**Homo sapiens FXYD domain-containing ion transport regulator 7 (FXYD7)**

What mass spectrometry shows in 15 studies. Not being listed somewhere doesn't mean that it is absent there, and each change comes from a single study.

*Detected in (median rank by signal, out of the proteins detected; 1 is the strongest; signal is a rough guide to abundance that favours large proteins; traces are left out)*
* brain  #460 of 3200 (2 studies, 340 to 570)
* sensorimotor cortex  #520 of 3200 (1 study)
* middle temporal gyrus  #590 of 3200 (1 study)
* occipital cortex  #810 of 3800 (1 study)
* temporal lobe  #810 of 3800 (1 study)
* parietal cortex  #1200 of 3700 (1 study)
* cerebral cortex  #1600 of 6200 (2 studies, 830 to 2300)
* frontal cortex  #1700 of 5300 (2 studies, 1400 to 2100)
* medulla oblongata  #1500 of 2900 (1 study)
* induced neurons  #2800 of 7800 (2 studies, 2100 to 3600)
* hippocampus  #2400 of 4100 (2 studies, 2000 to 2700)
* prefrontal cortex  #3700 of 8500 (1 study)
* embryonic stem cells  #5400 of 8900 (1 study)

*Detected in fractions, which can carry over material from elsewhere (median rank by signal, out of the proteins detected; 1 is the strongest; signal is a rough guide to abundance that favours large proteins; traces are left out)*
* brain white matter, myelin  #130 of 4600 (1 study)
* hippocampus, RIPA buffer extract  #880 of 4200 (1 study)

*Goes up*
* human hiPSC-derived Ngn2-induced neurons vs human hiPSCs | Ngn2-induced neurons (18 days) vs hiPSCs | 7.3x (n=2)

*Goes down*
* embryoid bodies differentiated from human H9 embryonic stem cells vs human H9 embryonic stem cells | embryoid body differentiation vs undifferentiated stem cells | 2.4x (n=3)
* embryoid bodies differentiated from human HS980 embryonic stem cells vs human HS980 embryonic stem cells | embryoid body differentiation vs undifferentiated stem cells | 2.8x (n=3)

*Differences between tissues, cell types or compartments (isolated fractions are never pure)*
* extracellular vesicles isolated by density gradient from postmortem brain tissue of individuals with Alzheimer's disease | density fraction 7 (mitochondria-enriched EVs) vs fraction 4 (endo-lysosomal-enriched EVs) | 3.7x lower (n=8)
* extracellular vesicles isolated by density gradient from postmortem brain tissue of individuals with Alzheimer's disease | density fraction 8 vs fraction 1 | 1.9x lower (n=5)
* cortical brain tissue of healthy adult humans | isolated cerebral vessels vs bulk cortical tissue | 19x lower (n=4)